== Homo sapiens NKAP-like protein (NKAPL) ==

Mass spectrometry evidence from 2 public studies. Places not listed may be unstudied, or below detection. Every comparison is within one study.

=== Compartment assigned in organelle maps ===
  nucleus/chromatin [U2OS cells]

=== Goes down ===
  SARS-CoV infection (24 h) vs mock [human Huh7 hepatoma cells]: 2.9-fold (n=3)
  SARS-CoV infection (48 h) vs mock [human Huh7 hepatoma cells]: 2.4-fold (n=3)